Title: adkA (Adenylate kinase) in Methanococcus maripaludis

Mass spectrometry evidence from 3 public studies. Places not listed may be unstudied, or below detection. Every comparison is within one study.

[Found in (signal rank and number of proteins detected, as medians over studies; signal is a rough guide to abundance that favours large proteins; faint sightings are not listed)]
- cultured cells (Methanococcus maripaludis with Desulfovibrio vulgaris); no. 120 of 3000 (1 study)
- cultured cells; no. 100 of 730 (3 studies, 19 to 140)

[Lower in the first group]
- syntrophic coculture of Methanococcus maripaludis and Desulfovibrio vulgaris | HR2 coculture sample 1000 vs ancestral coculture | 2.6-fold (n=5)